== MET (Hepatocyte growth factor receptor), Sus scrofa ==

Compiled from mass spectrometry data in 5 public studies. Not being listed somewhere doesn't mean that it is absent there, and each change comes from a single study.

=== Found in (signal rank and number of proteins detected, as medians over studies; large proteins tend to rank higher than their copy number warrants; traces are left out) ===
- anterior pituitary cells: rank 310 of 6400 (1 study)
- blood plasma: rank 470 of 1000 (1 study)
- jejunum: rank 2000 of 3500 (1 study)
- pancreatic ductal organoids: rank 3600 of 8300 (1 study)
- liver: rank 3600 of 5600 (1 study)